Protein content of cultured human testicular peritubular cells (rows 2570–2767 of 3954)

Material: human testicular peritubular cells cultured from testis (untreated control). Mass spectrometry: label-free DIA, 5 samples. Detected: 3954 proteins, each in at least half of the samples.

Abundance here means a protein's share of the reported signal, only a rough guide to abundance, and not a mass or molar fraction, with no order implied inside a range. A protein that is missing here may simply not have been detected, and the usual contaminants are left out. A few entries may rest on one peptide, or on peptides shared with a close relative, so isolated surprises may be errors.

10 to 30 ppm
* AADAC – Arylacetamide deacetylase
* AASDHPPT – L-aminoadipate-semialdehyde dehydrogenase-phosphopantetheinyl transferase
* ACAD11 – Acyl-CoA dehydrogenase family member 11
* ACTR1B – Beta-centractin
* ACY1 – Aminoacylase-1
* ACYP2 – Acylphosphatase-2
* ADPRS – ADP-ribosylhydrolase ARH3
* AK5 – Adenylate kinase isoenzyme 5
* ANK2 – Ankyrin-2
* ANKRD13A – Ankyrin repeat domain-containing protein 13A
* APOBEC3C – DNA dC->dU-editing enzyme APOBEC-3C
* ARHGDIB – Rho GDP-dissociation inhibitor 2
* ARHGEF10 – Rho guanine nucleotide exchange factor 10
* ARMCX1 – Armadillo repeat-containing X-linked protein 1
* ATG7 – Ubiquitin-like modifier-activating enzyme ATG7
* ATXN10 – Ataxin-10
* BCAT2 – Branched-chain-amino-acid aminotransferase, mitochondrial
* BROX – BRO1 domain-containing protein BROX
* C9orf50 – Uncharacterized protein C9orf50
* CAPN5 – Calpain-5
* CARS2 – Probable cysteine--tRNA ligase, mitochondrial
* CASP1 – Caspase-1
* CCDC22 – Coiled-coil domain-containing protein 22
* CCDC51 – Mitochondrial potassium channel
* CCN1 – CCN family member 1
* CD55 – Complement decay-accelerating factor
* CDC42EP3 – Cdc42 effector protein 3
* CDK5 – Cyclin-dependent kinase 5
* CFDP1 – Craniofacial development protein 1
* CHLSN – Protein cholesin
* CHMP2A – Charged multivesicular body protein 2a
* CHTOP – Chromatin target of PRMT1 protein
* COBLL1 – Cordon-bleu protein-like 1
* COL4A1/COL4A5 – Collagen alpha-1(IV) chain
* COX7A2L – Cytochrome c oxidase subunit 7A2-like, mitochondrial
* CPQ – Carboxypeptidase Q
* CSNK2A2 – Casein kinase II subunit alpha'
* CSNK2A3/CSNK2A1 – Casein kinase II subunit alpha 3
* CTAGE4/CTAGE6/CTAGE15/… – cTAGE family member 4
* CWC15 – Spliceosome-associated protein CWC15 homolog
* CYB5B – Cytochrome b5 type B
* DCXR – L-xylulose reductase
* DDX3Y – ATP-dependent RNA helicase DDX3Y
* DIAPH1 – Protein diaphanous homolog 1
* DIS3 – Exosome complex exonuclease RRP44
* DNAJA3 – DnaJ homolog subfamily A member 3, mitochondrial
* DNAJC7 – DnaJ homolog subfamily C member 7
* ECM1 – Extracellular matrix protein 1
* EDC4 – Enhancer of mRNA-decapping protein 4
* EHBP1 – EH domain-binding protein 1
* EIF2D – Eukaryotic translation initiation factor 2D
* EIPR1 – EARP and GARP complex-interacting protein 1
* ELOVL1 – Very long chain fatty acid elongase 1
* EPHB3/EPHA3/EPHB2/… – Ephrin type-B receptor 3
* ERC1 – ELKS/Rab6-interacting/CAST family member 1
* ERI3 – ERI1 exoribonuclease 3
* ERLEC1 – Endoplasmic reticulum lectin 1
* EXOC2 – Exocyst complex component 2
* EXOC6B – Exocyst complex component 6B
* EXOSC4 – Exosome complex component RRP41
* FADS1 – Acyl-CoA (8-3)-desaturase
* FAHD2B/FAHD2A – Oxaloacetate tautomerase FAHD2B, mitochondrial
* FBLN2 – Fibulin-2
* FHIP2A – FHF complex subunit HOOK interacting protein 2A
* FLYWCH1/FLYWCH2 – FLYWCH-type zinc finger-containing protein 1
* GALNT1 – Polypeptide N-acetylgalactosaminyltransferase 1
* GATM – Glycine amidinotransferase, mitochondrial
* GCSH – Glycine cleavage system H protein, mitochondrial
* GET4 – Golgi to ER traffic protein 4 homolog
* GFM1 – Elongation factor G, mitochondrial
* GNPAT – Dihydroxyacetone phosphate acyltransferase
* GOLGA5 – Golgin subfamily A member 5
* GTPBP4 – GTP-binding protein 4
* GYS2 – Glycogen [starch] synthase, liver
* HCCS – Holocytochrome c-type synthase
* HMOX2 – Heme oxygenase 2
* HSD17B11 – Estradiol 17-beta-dehydrogenase 11
* IER3IP1 – Immediate early response 3-interacting protein 1
* IFIT5 – Interferon-induced protein with tetratricopeptide repeats 5
* IGDCC4 – Immunoglobulin superfamily DCC subclass member 4
* IGF2BP3 – Insulin-like growth factor 2 mRNA-binding protein 3
* JTB – Protein JTB
* KAT6B – Histone acetyltransferase KAT6B
* KGD4 – Alpha-ketoglutarate dehydrogenase component 4
* KRT8 – Keratin, type II cytoskeletal 8
* LACC1 – Purine nucleoside phosphorylase LACC1
* LANCL2 – LanC-like protein 2
* LMOD1 – Leiomodin-1
* LRRN4CL – LRRN4 C-terminal-like protein
* LSM1 – U6 snRNA-associated Sm-like protein LSm1
* MAN1A1 – Mannosyl-oligosaccharide 1,2-alpha-mannosidase IA
* MAN2B1 – Lysosomal alpha-mannosidase
* MCCC2 – Methylcrotonoyl-CoA carboxylase beta chain, mitochondrial
* METAP2 – Methionine aminopeptidase 2
* MFF – Mitochondrial fission factor
* MFN2 – Mitofusin-2
* MOXD1 – DBH-like monooxygenase protein 1
* MPDU1 – Mannose-P-dolichol utilization defect 1 protein
* MRGPRF – Mas-related G-protein coupled receptor member F
* MRPL1 – Large ribosomal subunit protein uL1m
* MRPL21 – Large ribosomal subunit protein bL21m
* MRPL46 – Large ribosomal subunit protein mL46
* MRPL47 – Large ribosomal subunit protein uL29m
* MRPS12 – Small ribosomal subunit protein uS12m
* MRPS23 – Small ribosomal subunit protein mS23
* MRPS25 – Small ribosomal subunit protein mS25
* MRPS27 – Small ribosomal subunit protein mS27
* MSMO1 – Methylsterol monooxygenase 1
* MT1E – Metallothionein-1E
* MVD – Diphosphomevalonate decarboxylase
* MYO18A – Unconventional myosin-XVIIIa
* MYO1E – Unconventional myosin-Ie
* NAA10 – N-alpha-acetyltransferase 10
* NAT10 – RNA cytidine acetyltransferase
* NDUFA2 – NADH dehydrogenase [ubiquinone] 1 alpha subcomplex subunit 2
* NDUFS5 – NADH dehydrogenase [ubiquinone] iron-sulfur protein 5
* NFKB1 – Nuclear factor NF-kappa-B p105 subunit
* NFS1 – Cysteine desulfurase
* NME3 – Nucleoside diphosphate kinase 3
* NMI – N-myc-interactor
* NOC3L – Nucleolar complex protein 3 homolog
* NT5DC1 – 5'-nucleotidase domain-containing protein 1
* NUMB – Protein numb homolog
* NUP153 – Nuclear pore complex protein Nup153
* NUP160 – Nuclear pore complex protein Nup160
* NUP54 – Nucleoporin p54
* OLFML3 – Olfactomedin-like protein 3
* OSBP2 – Oxysterol-binding protein 2
* OSTM1 – Osteopetrosis-associated transmembrane protein 1
* P2RX4 – P2X purinoceptor 4
* PACS1 – Phosphofurin acidic cluster sorting protein 1
* PAK1 – Serine/threonine-protein kinase PAK 1
* PALMD – Palmdelphin
* PDCD11 – Protein RRP5 homolog
* PDXDC1 – Pyridoxal-dependent decarboxylase domain-containing protein 1
* PEAK1 – Inactive tyrosine-protein kinase PEAK1
* PIK3C3 – Phosphatidylinositol 3-kinase catalytic subunit type 3
* PIP4K2C – Phosphatidylinositol 5-phosphate 4-kinase type-2 gamma
* PIP4P1 – Type 1 phosphatidylinositol 4,5-bisphosphate 4-phosphatase
* POLR2H – DNA-directed RNA polymerases I, II, and III subunit RPABC3
* PPP1R13L – RelA-associated inhibitor
* PPP4C – Serine/threonine-protein phosphatase 4 catalytic subunit
* PPP4R1 – Serine/threonine-protein phosphatase 4 regulatory subunit 1
* PPP6R1 – Serine/threonine-protein phosphatase 6 regulatory subunit 1
* PSEN1/PSEN2 – Presenilin-1
* PTCD3 – Small ribosomal subunit protein mS39
* PTGDS – Prostaglandin-H2 D-isomerase
* PTX3 – Pentraxin-related protein PTX3
* RAB4B – Ras-related protein Rab-4B
* RBM10 – RNA-binding protein 10
* RHEB – GTP-binding protein Rheb
* RPA2 – Replication protein A 32 kDa subunit
* RPE/RPEL1 – Ribulose-phosphate 3-epimerase
* RPS6KB1/RPS6KB2 – Ribosomal protein S6 kinase beta-1
* SCFD2 – Sec1 family domain-containing protein 2
* SCYL2 – SCY1-like protein 2
* SF3B5 – Splicing factor 3B subunit 5
* SFRP1 – Secreted frizzled-related protein 1
* SFRP4 – Secreted frizzled-related protein 4
* SIK1 – Serine/threonine-protein kinase SIK1
* SLC16A1 – Monocarboxylate transporter 1
* SLC20A2 – Sodium-dependent phosphate transporter 2
* SLC38A2 – Sodium-coupled neutral amino acid symporter 2
* SLC38A7 – Sodium-coupled neutral amino acid transporter 7
* SLC52A2 – Solute carrier family 52, riboflavin transporter, member 2
* SMARCA5 – SWI/SNF-related matrix-associated actin-dependent regulator of chromatin subfamily A member 5
* SMG9 – Nonsense-mediated mRNA decay factor SMG9
* SNAPIN – SNARE-associated protein Snapin
* SPR – Sepiapterin reductase
* STAU1 – Double-stranded RNA-binding protein Staufen homolog 1
* STRN – Striatin
* STXBP3 – Syntaxin-binding protein 3
* SZRD1 – SUZ RNA-binding domain-containing
* TACC1 – Transforming acidic coiled-coil-containing protein 1
* TAP1 – Antigen peptide transporter 1
* TBC1D2B – TBC1 domain family member 2B
* TBCE – Tubulin-specific chaperone E
* TGFB1I1 – Transforming growth factor beta-1-induced transcript 1 protein
* THOP1 – Thimet oligopeptidase
* TIMM50 – Mitochondrial import inner membrane translocase subunit TIM50
* TMED1 – Transmembrane emp24 domain-containing protein 1
* TMUB1 – Transmembrane and ubiquitin-like domain-containing protein 1
* TOMM34 – Mitochondrial import receptor subunit TOM34
* TRAM1 – Translocating chain-associated membrane protein 1
* TRIR – Telomerase RNA component interacting RNase
* TRPV2 – Transient receptor potential cation channel subfamily V member 2
* TSNAX – Translin-associated protein X
* UBA5 – Ubiquitin-like modifier-activating enzyme 5
* UBE2L6 – Ubiquitin/ISG15-conjugating enzyme E2 L6
* UBE2Q1 – Ubiquitin-conjugating enzyme E2 Q1
* UBL4A – Ubiquitin-like protein 4A
* UBL5 – Ubiquitin-like protein 5
* UQCRQ – Cytochrome b-c1 complex subunit 8
* USP39 – Ubiquitin carboxyl-terminal hydrolase 39
* VPS13C – Intermembrane lipid transfer protein VPS13C
* VPS39 – Vam6/Vps39-like protein
* WDR11 – WD repeat-containing protein 11
* XRN2 – 5'-3' exoribonuclease 2